# Kinase target engagement by 1 µM midostaurin in human MV4-11 cells, measured by XO44 probe competition

Midostaurin is a broad-spectrum kinase inhibitor derived from staurosporine and is used against FLT3-mutated acute myeloid leukemia. MV4-11 is a FLT3-ITD leukemia line. Cells were pretreated with the drug before labelling with XO44, a probe that covalently tags the ATP-binding lysine of kinases. Probe-labelled proteins were then pulled down and quantified. Loss of labelling indicates that the drug occupies that kinase in intact cells.

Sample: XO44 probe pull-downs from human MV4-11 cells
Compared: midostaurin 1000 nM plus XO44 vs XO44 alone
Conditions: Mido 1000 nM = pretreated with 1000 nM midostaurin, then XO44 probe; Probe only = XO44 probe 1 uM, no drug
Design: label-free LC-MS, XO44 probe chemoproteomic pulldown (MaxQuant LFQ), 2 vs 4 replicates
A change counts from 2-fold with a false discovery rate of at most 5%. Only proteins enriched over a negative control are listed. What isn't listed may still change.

Of 207 proteins compared, none was higher and 7 lower in “Mido 1000 nM” than in “Probe only”.

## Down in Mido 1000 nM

| gene name | description | factor | consistent replicates |
| --- | --- | --- | --- |
| MARK2 | Serine/threonine-protein kinase MARK2 | 49x | 2/2 |
| AURKB | Aurora kinase B | 8.7x | 2/2 |
| CAMK2D | Calcium/calmodulin-dependent protein kinase type II subunit delta | 6.1x | 2/2 |
| AURKA | Aurora kinase A | 3.1x | 2/2 |
| STK3 | Serine/threonine-protein kinase 3 | 2.9x | 2/2 |
| STK4 | Serine/threonine-protein kinase 4 | 2.2x | 2/2 |
| MAP3K7 | Mitogen-activated protein kinase kinase kinase 7 | 2x | 2/2 |

MARK2 shows the deepest loss of probe labelling. Aurora B, CaMKII delta and Aurora A follow, together with the Hippo-pathway kinases STK3 and STK4 (MST2 and MST1) and MAP3K7 (TAK1).